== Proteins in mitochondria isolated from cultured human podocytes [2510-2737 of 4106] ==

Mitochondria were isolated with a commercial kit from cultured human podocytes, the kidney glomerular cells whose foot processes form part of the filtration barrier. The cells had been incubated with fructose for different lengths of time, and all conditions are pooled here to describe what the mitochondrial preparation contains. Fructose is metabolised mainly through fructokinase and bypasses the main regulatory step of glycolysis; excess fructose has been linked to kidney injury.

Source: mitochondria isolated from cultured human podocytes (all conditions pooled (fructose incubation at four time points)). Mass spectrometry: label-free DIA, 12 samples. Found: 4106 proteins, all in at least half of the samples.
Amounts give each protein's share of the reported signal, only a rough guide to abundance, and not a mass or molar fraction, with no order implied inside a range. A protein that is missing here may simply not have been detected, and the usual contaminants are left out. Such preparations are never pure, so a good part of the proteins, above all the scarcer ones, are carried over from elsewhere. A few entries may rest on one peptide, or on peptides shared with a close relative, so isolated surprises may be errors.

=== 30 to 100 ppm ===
Actin-binding LIM protein 3 (ABLIM3) [O94929]: known location: cytoplasm; Adenylate cyclase type 9 (ADCY9) [O60503]: known location: cell membrane; 1-acyl-sn-glycerol-3-phosphate acyltransferase beta (AGPAT2) [O15120]: known location: endoplasmic reticulum; AP-2 complex subunit alpha-2 (AP2A2) [O94973]: known location: cell membrane and membrane; ADP-ribosylation factor-related protein 1 (ARFRP1) [Q13795]: known location: Golgi; Rho guanine nucleotide exchange factor 12 (ARHGEF12) [Q9NZN5]: known location: cytoplasm and membrane; ADP-ribosylation factor-like protein 6-interacting protein 6 (ARL6IP6) [Q8N6S5]: known location: nucleus; Set1/Ash2 histone methyltransferase complex subunit ASH2 (ASH2L) [Q9UBL3]: known location: nucleus; Autophagy-related protein 9A (ATG9A) [Q7Z3C6]: known location: preautophagosomal structure membrane and cytoplasmic vesicle; Aurora kinase B (AURKB) [Q96GD4]: known location: nucleus and chromosome; Bcl2-associated agonist of cell death (BAD) [Q92934]: known location: mitochondrion and cytoplasm; Carbonic anhydrase 5B, mitochondrial (CA5B) [Q9Y2D0]: known location: mitochondrion; Guided entry of tail-anchored proteins factor CAMLG (CAMLG) [P49069]: known location: endoplasmic reticulum; Coiled-coil domain-containing protein 167 (CCDC167) [Q9P0B6]: known location: membrane; Cyclin-Y (CCNY) [Q8ND76]: known location: cell membrane and nucleus; Serine/threonine-protein kinase MRCK beta (CDC42BPB) [Q9Y5S2]: known location: cytoplasm and cell membrane; CCAAT/enhancer-binding protein zeta (CEBPZ) [Q03701]: known location: nucleus.
Centrosomal protein of 192 kDa (CEP192) [Q8TEP8]: known location: cytoplasm and cytoskeleton; CGG triplet repeat-binding protein 1 (CGGBP1) [Q9UFW8]: known location: nucleus; Chromatin assembly factor 1 subunit A (CHAF1A) [Q13111]: known location: nucleus; Chondroitin sulfate synthase 1 (CHSY1) [Q86X52]: known location: Golgi and secreted; H(+)/Cl(-) exchange transporter 7 (CLCN7) [P51798]: known location: lysosome; Cytochrome c oxidase assembly factor 4 homolog, mitochondrial (COA4) [Q9NYJ1]: known location: mitochondrion; Cytochrome c oxidase assembly factor 8 (COA8) [Q96IL0]: known location: mitochondrion; Cleavage and polyadenylation specificity factor subunit 1 (CPSF1) [Q10570]: known location: nucleus and nucleoplasm; Alpha-crystallin B chain (CRYAB) [P02511]: known location: cytoplasm and nucleus; Casein kinase I isoform alpha (CSNK1A1/CSNK1A1L) [P48729]: known location: cytoplasm and cytoskeleton; Cathepsin B (CTSB) [P07858]: known location: lysosome and melanosome; DnaJ homolog subfamily B member 4 (DNAJB4) [Q9UDY4]: known location: cytoplasm and cell membrane; Protein dpy-30 homolog (DPY30) [Q9C005]: known location: nucleus and Golgi; Desmocollin-2 (DSC2/DSC3) [Q02487]: known location: cell membrane and cell junction; Cytoplasmic dynein 1 light intermediate chain 1 (DYNC1LI1) [Q9Y6G9]: known location: cytoplasm and chromosome; Elongation factor 1-beta (EEF1B2) [P24534]; Eukaryotic translation initiation factor 2 subunit 2 (EIF2S2) [P20042]: known location: cytoplasm and cytosol.
ER membrane protein complex subunit 9 (EMC9) [Q9Y3B6]: known location: endoplasmic reticulum; Ectonucleoside triphosphate diphosphohydrolase 6 (ENTPD6) [O75354]: known location: Golgi and secreted; Exocyst complex component 2 (EXOC2) [Q96KP1]: known location: midbody and midbody ring; Exocyst complex component 8 (EXOC8) [Q8IYI6]: known location: cytoplasm and perinuclear region; Exosome complex component 10 (EXOSC10) [Q01780]: known location: cytoplasm and nucleus; Exostosin-2 (EXT2) [Q93063]: known location: Golgi and endoplasmic reticulum; Membrane protein FAM174A (FAM174A) [Q8TBP5]: known location: membrane; Fatty acyl-CoA reductase 1 (FAR1) [Q8WVX9]: known location: peroxisome; Filamin-C (FLNC) [Q14315]: known location: cytoplasm and membrane; Forkhead box protein K1 (FOXK1) [P85037]: known location: nucleus and cytoplasm; Forkhead box protein K2 (FOXK2) [Q01167]: known location: nucleus and cytoplasm; FERM domain-containing protein 8 (FRMD8/FRMD8P1) [Q9BZ67]: known location: cytoplasm and cytosol; H/ACA ribonucleoprotein complex subunit 1 (GAR1) [Q9NY12]: known location: nucleus and nucleolus; Transcriptional repressor p66-alpha (GATAD2A) [Q86YP4]: known location: nucleus and chromosome; PDZ domain-containing protein GIPC1 (GIPC1/GIPC3) [O14908]: known location: cytoplasm and membrane; Guanine nucleotide-binding protein G(I)/G(S)/G(O) subunit gamma-10 (GNG10) [P50151]: known location: cell membrane; Glucose-6-phosphate isomerase (GPI) [P06744]: known location: cytoplasm and secreted.
Gelsolin (GSN) [P06396]: known location: cytoplasm and cytoskeleton; Glutathione S-transferase P (GSTP1) [P09211]: known location: cytoplasm and mitochondrion; Putative GTP-binding protein 6 (GTPBP6) [O43824]; Histone H1.10 (H1-10) [Q92522]: known location: nucleus and chromosome; Vigilin (HDLBP) [Q00341]: known location: cytoplasm and nucleus; HEAT repeat-containing protein 1 (HEATR1) [Q9H583]: known location: nucleus and nucleolus; 3-keto-steroid reductase/17-beta-hydroxysteroid dehydrogenase 7 (HSD17B7) [P56937]: known location: endoplasmic reticulum; Isoleucine--tRNA ligase, cytoplasmic (IARS1) [P41252]: known location: cytoplasm and cytosol; Isopentenyl-diphosphate Delta-isomerase 1 (IDI1) [Q13907]: known location: peroxisome; Inositol polyphosphate-5-phosphatase A (INPP5A) [Q14642]: known location: cell membrane and cell projection; Interferon regulatory factor 2-binding protein 2 (IRF2BP2) [Q7Z5L9]: known location: cytoplasm and nucleus; Kinesin-like protein KIFC1 (KIFC1) [Q9BW19]: known location: nucleus and cytoplasm; KRR1 small subunit processome component homolog (KRR1) [Q13601]: known location: nucleus and nucleolus; Lysophosphatidylcholine acyltransferase 2 (LPCAT2) [Q7L5N7]: known location: endoplasmic reticulum and Golgi; Volume-regulated anion channel subunit LRRC8C (LRRC8C) [Q8TDW0]: known location: cell membrane and endoplasmic reticulum; Volume-regulated anion channel subunit LRRC8D (LRRC8D) [Q7L1W4]: known location: cell membrane and endoplasmic reticulum; Leucine-rich repeat neuronal protein 4 (LRRN4) [Q8WUT4]: known location: membrane.
U6 snRNA-associated Sm-like protein LSm7 (LSM7) [Q9UK45]: known location: nucleus; Lysozyme C (LYZ) [P61626]: known location: secreted; Glycoprotein endo-alpha-1,2-mannosidase (MANEA) [Q5SRI9]: known location: Golgi; Methyl-CpG-binding domain protein 2 (MBD2) [Q9UBB5]: known location: nucleus and chromosome; Microfibrillar-associated protein 1 (MFAP1) [P55081]: known location: nucleus; ER membrane protein complex subunit 5 (MMGT1) [Q8N4V1]: known location: endoplasmic reticulum and Golgi; DNA-3-methyladenine glycosylase (MPG) [P29372]: known location: cytoplasm and mitochondrion; Exosome RNA helicase MTR4 (MTREX) [P42285]: known location: nucleus and nucleoplasm; Metaxin-3 (MTX3) [Q5HYI7]: known location: mitochondrion; MYG1 exonuclease (MYG1) [Q9HB07]: known location: nucleus and nucleoplasm; Asparagine--tRNA ligase, cytoplasmic (NARS1) [O43776]: known location: cytoplasm; MKI67 FHA domain-interacting nucleolar phosphoprotein (NIFK) [Q9BYG3]: known location: nucleus and nucleolus; 60S ribosome subunit biogenesis protein NIP7 homolog (NIP7) [Q9Y221]: known location: nucleus and nucleolus; Nucleolar protein 10 (NOL10) [Q9BSC4]: known location: nucleus and nucleolus; Nucleolar protein 14 (NOP14) [P78316]: known location: nucleus and nucleolus; 2-oxoglutarate and iron-dependent oxygenase domain-containing protein 3 (OGFOD3) [Q6PK18]: known location: membrane; Paired box protein Pax-8 (PAX8) [Q06710]: known location: nucleus.
Programmed cell death 1 ligand 2 (PDCD1LG2) [Q9BQ51]: known location: secreted and endomembrane system; Peroxisomal membrane protein 11B (PEX11B) [O96011]: known location: peroxisome; Peroxisomal membrane protein PEX16 (PEX16) [Q9Y5Y5]: known location: peroxisome; Peroxisomal biogenesis factor 3 (PEX3) [P56589]: known location: peroxisome; Phosphatidylinositol 4-phosphate 5-kinase type-1 alpha (PIP5K1A) [Q99755]: known location: cell membrane and cytoplasm; Phospholipase D2 (PLD2) [O14939]: known location: cell membrane; Pleckstrin homology domain-containing family G member 3 (PLEKHG3) [A1L390]: known location: cytoplasm and cytoskeleton; Pleiotropic regulator 1 (PLRG1) [O43660]: known location: nucleus; Plexin-D1 (PLXND1) [Q9Y4D7]: known location: cell membrane and cell projection; Podocalyxin-like protein 2 (PODXL2) [Q9NZ53]: known location: membrane; GDP-fucose protein O-fucosyltransferase 2 (POFUT2) [Q9Y2G5]: known location: endoplasmic reticulum and Golgi; DNA polymerase delta catalytic subunit (POLD1) [P28340]: known location: nucleus; Peptidyl-prolyl cis-trans isomerase-like 1 (PPIL1) [Q9Y3C6]: known location: nucleus; Protein phosphatase methylesterase 1 (PPME1) [Q9Y570]; Phostensin (PPP1R18) [Q6NYC8]: known location: cytoplasm and cytoskeleton; Protein regulator of cytokinesis 1 (PRC1) [O43663]: known location: nucleus and cytoplasm; Peripherin (PRPH) [P41219]: known location: cytoplasm and cytoskeleton.
26S proteasome regulatory subunit 7 (PSMC2) [P35998]: known location: cytoplasm; 26S proteasome non-ATPase regulatory subunit 4 (PSMD4) [P55036]; Polypyrimidine tract-binding protein 3 (PTBP3) [O95758]; Glutamine--tRNA ligase (QARS1) [P47897]: known location: cytoplasm and cytosol; Ras-related protein Rab-6B (RAB6B) [Q9NRW1]: known location: Golgi and endoplasmic reticulum; UV excision repair protein RAD23 homolog A (RAD23A/RAD23B) [P54725]: known location: nucleus; Regulation of nuclear pre-mRNA domain-containing protein 1B (RPRD1B) [Q9NQG5]: known location: nucleus; Small ribosomal subunit protein uS14 (RPS29) [P62273]: known location: cytoplasm and cytosol; GTP-binding protein RAD (RRAD) [P55042]: known location: cell membrane; Sec1 family domain-containing protein 1 (SCFD1) [Q8WVM8]: known location: cytoplasm and endoplasmic reticulum; Protein SDA1 homolog (SDAD1) [Q9NVU7]: known location: nucleus and nucleolus; Succinate dehydrogenase [ubiquinone] cytochrome b small subunit, mitochondrial (SDHD) [O14521]: known location: mitochondrion; Protein transport protein Sec23A (SEC23A) [Q15436]: known location: cytoplasmic vesicle and copii-coated vesicle membrane; Protein sel-1 homolog 1 (SEL1L) [Q9UBV2]: known location: endoplasmic reticulum; Vesicle transport protein SFT2C (SFT2D3) [Q587I9]: known location: membrane; SH3 domain-binding protein 4 (SH3BP4) [Q9P0V3]: known location: membrane and clathrin-coated pit; Nucleotide exchange factor SIL1 (SIL1) [Q9H173]: known location: endoplasmic reticulum.
Paired amphipathic helix protein Sin3a (SIN3A) [Q96ST3]: known location: nucleus and nucleolus; Solute carrier family 12 member 9 (SLC12A9) [Q9BXP2]: known location: cell membrane and lysosome; Sodium-dependent phosphate transporter 2 (SLC20A2) [Q08357]: known location: cell membrane and apical cell membrane; Synaptosomal-associated protein 29 (SNAP29) [O95721]: known location: cytoplasm and Golgi; U1 small nuclear ribonucleoprotein A (SNRPA) [P09012]: known location: nucleus; Sorting nexin-5 (SNX5) [Q9Y5X3]: known location: endosome and early endosome; Cytospin-A (SPECC1L) [Q69YQ0]: known location: cytoplasm and cytoskeleton; CMP-N-acetylneuraminate-beta-galactosamide-alpha-2,3-sialyltransferase 4 (ST3GAL4) [Q11206]: known location: Golgi and secreted; StAR-related lipid transfer protein 7, mitochondrial (STARD7) [Q9NQZ5]: known location: mitochondrion; Stromal interaction molecule 2 (STIM2) [Q9P246]: known location: endoplasmic reticulum; SURP and G-patch domain-containing protein 2 (SUGP2) [Q8IX01]: known location: nucleus; Transcription initiation factor TFIID subunit 9B (TAF9B) [Q9HBM6]: known location: nucleus; Transducin beta-like protein 3 (TBL3) [Q12788]: known location: nucleus and nucleolus; Transforming growth factor-beta-induced protein ig-h3 (TGFBI) [Q15582]: known location: secreted and extracellular space; Probable tRNA(His) guanylyltransferase (THG1L) [Q9NWX6]: known location: cytoplasm and mitochondrion; Transmembrane protein 106B (TMEM106B) [Q9NUM4]: known location: late endosome membrane and lysosome; Transmembrane protein 131 (TMEM131) [Q92545]: known location: membrane.
Transmembrane protein 181 (TMEM181) [Q9P2C4]: known location: membrane; Transmembrane protein 209 (TMEM209) [Q96SK2]: known location: membrane and nucleus; Transmembrane protein 242 (TMEM242) [Q9NWH2]: known location: mitochondrion; Torsin-1B (TOR1B) [O14657]: known location: endoplasmic reticulum and nucleus; Tropomyosin alpha-4 chain (TPM4) [P67936]: known location: cytoplasm and cytoskeleton; Mitochondrial tRNA-specific 2-thiouridylase 1 (TRMU) [O75648]: known location: mitochondrion; Pre-rRNA-processing protein TSR1 homolog (TSR1) [Q2NL82]: known location: nucleus and nucleolus; Protein tweety homolog 3 (TTYH3) [Q9C0H2]: known location: cell membrane; Ubiquitin-associated protein 2-like (UBAP2L) [Q14157]: known location: nucleus and chromosome; Ubiquitin-like protein 5 (UBL5) [Q9BZL1]: known location: cytoplasm and nucleus; Ubiquitin carboxyl-terminal hydrolase isozyme L5 (UCHL5) [Q9Y5K5]: known location: cytoplasm and nucleus; WD repeat-containing protein 3 (WDR3) [Q9UNX4]: known location: nucleus and nucleolus; Wolframin (WFS1) [O76024]: known location: endoplasmic reticulum and cytoplasmic vesicle; Tyrosine--tRNA ligase, cytoplasmic (YARS1) [P54577]: known location: cytoplasm and nucleus; Zinc finger RNA-binding protein (ZFR) [Q96KR1]: known location: nucleus and cytoplasm; Zinc finger protein 638 (ZNF638) [Q14966]: known location: nucleus.

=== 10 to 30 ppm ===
ATP-binding cassette sub-family F member 2 (ABCF2) [Q9UG63]; Cytosolic acyl coenzyme A thioester hydrolase (ACOT7) [O00154]: known location: cytoplasm and cytosol; Alpha-1,2-mannosyltransferase ALG9 (ALG9) [Q9H6U8]: known location: endoplasmic reticulum; Zinc-alpha-2-glycoprotein (AZGP1) [P25311]: known location: secreted; Bcl-2-binding component 3, isoforms 1/2 (BBC3) [Q9BXH1]: known location: mitochondrion; Ribosome biogenesis protein BMS1 homolog (BMS1) [Q14692]: known location: nucleus and nucleolus; Complement C3 (C3) [P01024]: known location: secreted and cell surface; Centrosomal protein of 128 kDa (CEP128) [Q6ZU80]: known location: cytoplasm and cytoskeleton; Centrosomal protein of 170 kDa (CEP170) [Q5SW79]: known location: cytoplasm and cytoskeleton; Centrin-2 (CETN2) [P41208]: known location: cytoplasm and cytoskeleton; Cysteine-rich hydrophobic domain-containing protein 2 (CHIC2) [Q9UKJ5]: known location: cell membrane and cytoplasmic vesicle; Chordin-like protein 2 (CHRDL2) [Q6WN34]: known location: secreted and cytoplasm; CDGSH iron-sulfur domain-containing protein 3, mitochondrial (CISD3) [P0C7P0]: known location: mitochondrion; Citron Rho-interacting kinase (CIT) [O14578]: known location: cytoplasm; Collagen alpha-1(XV) chain (COL15A1) [P39059]: known location: secreted and extracellular space; Crooked neck-like protein 1 (CRNKL1) [Q9BZJ0]: known location: nucleus; Cleavage stimulation factor subunit 1 (CSTF1) [Q05048]: known location: nucleus; Pre-mRNA-splicing factor ATP-dependent RNA helicase DHX16 (DHX16) [O60231]: known location: nucleus and nucleoplasm; Protein diaphanous homolog 3 (DIAPH3) [Q9NSV4]: known location: cytoplasm and nucleus.
Destrin (DSTN) [P60981]; Band 4.1-like protein 5 (EPB41L5) [Q9HCM4]: known location: cytoplasm and cell junction; Protein FAM171A1 (FAM171A1) [Q5VUB5]: known location: cell membrane; Protein FAM171A2 (FAM171A2) [A8MVW0]: known location: membrane; Protein FAM219A (FAM219A) [Q8IW50]; Polypeptide N-acetylgalactosaminyltransferase 12 (GALNT12) [Q8IXK2]: known location: Golgi; ATPase GET3 (GET3) [O43681]: known location: cytoplasm and endoplasmic reticulum; Glycine dehydrogenase (decarboxylating), mitochondrial (GLDC) [P23378]: known location: mitochondrion; Glutaredoxin-2, mitochondrial (GLRX2) [Q9NS18]: known location: mitochondrion and nucleus; Golgin subfamily A member 2 (GOLGA2) [Q08379]: known location: Golgi and endoplasmic reticulum; Glutamate-rich WD repeat-containing protein 1 (GRWD1) [Q9BQ67]: known location: nucleus and nucleolus; Interleukin-6 receptor subunit beta (IL6ST) [P40189]: known location: cell membrane and secreted; Integrator complex subunit 7 (INTS7) [Q9NVH2]: known location: nucleus and chromosome; Inositol 1,4,5-trisphosphate receptor-interacting protein (ITPRIP) [Q8IWB1]: known location: cell membrane and nucleus; Lysophospholipase-like protein 1 (LYPLAL1) [Q5VWZ2]: known location: cytoplasm and cytosol; Mitogen-activated protein kinase kinase kinase kinase 4 (MAP4K4/PICK1) [O95819]: known location: cytoplasm; Chromatin modification-related protein MEAF6 (MEAF6) [Q9HAF1]: known location: nucleus and nucleolus; mRNA turnover protein 4 homolog (MRTO4) [Q9UKD2]: known location: nucleus and nucleolus; Sialidase-1 (NEU1) [Q99519]: known location: lysosome and cell membrane.
Na(+)/H(+) exchange regulatory cofactor NHE-RF1 (NHERF1) [O14745]: known location: cytoplasm and apical cell membrane; Neuropilin-2 (NRP2) [O60462]: known location: membrane and secreted; Kinetochore-associated protein NSL1 homolog (NSL1) [Q96IY1]: known location: nucleus and chromosome; Nuclear pore complex protein Nup50 (NUP50) [Q9UKX7]: known location: nucleus and nuclear pore complex; Bifunctional 3'-phosphoadenosine 5'-phosphosulfate synthase 1 (PAPSS1) [O43252]; Partitioning defective 3 homolog (PARD3) [Q8TEW0]: known location: cytoplasm and endomembrane system; Protein polybromo-1 (PBRM1) [Q86U86]: known location: nucleus; PDZ and LIM domain protein 5 (PDLIM5) [Q96HC4]: known location: postsynaptic density and presynapse; Pleckstrin homology-like domain family A member 2 (PHLDA2) [Q53GA4]: known location: cytoplasm and membrane; Polymerase delta-interacting protein 3 (POLDIP3) [Q9BY77]: known location: nucleus and cytoplasm; Liprin-alpha-1 (PPFIA1) [Q13136]: known location: cytoplasm and cell cortex; Periphilin-1 (PPHLN1) [Q8NEY8]: known location: nucleus and cytoplasm; cAMP-dependent protein kinase catalytic subunit alpha (PRKACA/PRKACB) [P17612]: known location: cytoplasm and cell membrane; 26S proteasome regulatory subunit 6A (PSMC3) [P17980]: known location: cytoplasm and nucleus; Protein tyrosine phosphatase type IVA 1 (PTP4A1) [Q93096]: known location: cell membrane and early endosome; Dihydropteridine reductase (QDPR) [P09417]; Ras-related protein Rab-4A (RAB4A) [P20338]: known location: membrane and cytoplasm; Replication factor C subunit 3 (RFC3) [P40938]: known location: nucleus; E3 ubiquitin-protein ligase RING2 (RNF2) [Q99496]: known location: nucleus and cytoplasm.
E3 ubiquitin-protein ligase BRE1A (RNF20) [Q5VTR2]: known location: nucleus; Retrotransposon Gag-like protein 8C (RTL8C/RTL8B/RTL8A) [A6ZKI3]; Scavenger receptor class B member 1 (SCARB1) [Q8WTV0]: known location: cell membrane and membrane; Protein transport protein Sec61 subunit gamma (SEC61G) [P60059]: known location: endoplasmic reticulum; Splicing factor 3B subunit 4 (SF3B4) [Q15427]: known location: nucleus; U4/U6.U5 small nuclear ribonucleoprotein 27 kDa protein (SNRNP27) [Q8WVK2]: known location: nucleus; Serrate RNA effector molecule homolog (SRRT) [Q9BXP5]: known location: nucleus and nucleoplasm; FACT complex subunit SPT16 (SUPT16H) [Q9Y5B9]: known location: nucleus and chromosome; Synaptogyrin-3 (SYNGR3) [O43761]: known location: cytoplasmic vesicle and secretory vesicle; Synaptotagmin-like protein 4 (SYTL4) [Q96C24]: known location: membrane and cell membrane; THO complex subunit 1 (THOC1) [Q96FV9]: known location: nucleus and nucleoplasm; Torsin-2A (TOR2A) [Q5JU69]: known location: endoplasmic reticulum; Two pore channel protein 1 (TPCN1) [Q9ULQ1]: known location: lysosome and endosome membrane; Taperin (TPRN) [Q4KMQ1]: known location: cell projection and stereocilium; tRNA (guanine(10)-N(2))-methyltransferase TRMT11 (TRMT11) [Q7Z4G4]: known location: cytoplasm; tRNA (uracil-5-)-methyltransferase homolog B (TRMT2B) [Q96GJ1]: known location: mitochondrion; SUMO-activating enzyme subunit 2 (UBA2) [Q9UBT2]: known location: cytoplasm and nucleus; Regulator of nonsense transcripts 1 (UPF1) [Q92900]: known location: cytoplasm and p-body; Protein Wiz (WIZ) [O95785]: known location: nucleus.